mrpl12, Large ribosomal subunit protein bL12m in Schizosaccharomyces pombe

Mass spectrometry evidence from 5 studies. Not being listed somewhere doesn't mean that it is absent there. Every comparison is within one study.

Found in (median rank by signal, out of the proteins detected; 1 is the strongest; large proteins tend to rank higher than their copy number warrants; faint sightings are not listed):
cultured cells  #960 of 2400 (4 studies, 750 to 1600)

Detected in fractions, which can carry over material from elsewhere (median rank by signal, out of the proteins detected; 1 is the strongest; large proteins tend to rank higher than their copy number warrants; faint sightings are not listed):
cultured cells, culture medium  #290 of 2800 (1 study)

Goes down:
phosphate starvation for 12 h vs phosphate-replete medium, in culture medium of Schizosaccharomyces pombe cells grown in defined synthetic medium for 12 h: 3.3x (n=3)